# D2HGDH – D-2-hydroxyglutarate dehydrogenase, mitochondrial in Bos taurus

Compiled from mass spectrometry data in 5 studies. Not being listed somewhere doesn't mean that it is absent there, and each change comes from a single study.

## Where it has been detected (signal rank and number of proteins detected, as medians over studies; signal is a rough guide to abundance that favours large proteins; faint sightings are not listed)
- liver [no. 410 of 720 (1 study)]
- kidney [no. 1900 of 5200 (1 study)]
- rumen epithelium [no. 2000 of 3000 (1 study)]

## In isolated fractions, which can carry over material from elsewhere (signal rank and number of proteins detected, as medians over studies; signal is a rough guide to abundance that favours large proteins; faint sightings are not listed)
- heart, mitochondria [no. 600 of 3500 (1 study)]

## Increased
- conventional differentiation medium vs undifferentiated myoblasts in myoblast medium [primary bovine myoblast lines derived from skeletal muscle and expanded in culture]: 1.9-fold (n=2)